exosc5 (Exosome complex component RRP46), Danio rerio [A0A8M1NAS6]

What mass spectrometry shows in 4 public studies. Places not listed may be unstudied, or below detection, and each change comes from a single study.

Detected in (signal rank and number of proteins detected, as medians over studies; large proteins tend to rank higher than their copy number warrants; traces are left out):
  PAC2 cells | #2300 of 6400 (1 study)
  larva | #3500 of 6000 (1 study)
  embryo | #4000 of 7700 (1 study)
  larval trunk | #4600 of 6800 (1 study)

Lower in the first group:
  day 14 (stationary phase) vs day 8 (exponential phase) — zebrafish PAC2 embryonic cell line cultured cells — 1.6-fold (n=4)
  day 28 (late stationary phase) vs day 4 (early exponential phase) — zebrafish PAC2 embryonic cell line cultured cells — 1.5-fold (n=3)